**Sushi, von Willebrand factor type A, EGF and pentraxin domain-containing protein 1 (I79_014532), Cricetulus griseus**

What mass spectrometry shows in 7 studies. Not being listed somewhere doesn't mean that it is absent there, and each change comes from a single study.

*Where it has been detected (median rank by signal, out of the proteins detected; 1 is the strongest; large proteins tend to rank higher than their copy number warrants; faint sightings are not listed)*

CHO cells: #85 of 1100 (1 study)
CHO-K1 cells: #610 of 2700 (4 studies, 100 to 3400)
V79 cells: #760 of 2200 (1 study)

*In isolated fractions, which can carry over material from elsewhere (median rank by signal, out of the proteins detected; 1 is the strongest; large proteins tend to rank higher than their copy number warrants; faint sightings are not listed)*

CHO cells, subcellular fractions pooled: #390 of 4600 (1 study)

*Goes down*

day 7 vs day 3 of fed-batch cultivation [CHO-K1 cells from 2 L bioreactor fed-batch cultivations]: 1.6-fold (n=3)
temperature shift to 31 °C (24 h after shift) vs 37 °C control [monoclonal antibody-producing CHO-K1 cells grown in serum-free suspension culture]: 1.5-fold (n=3)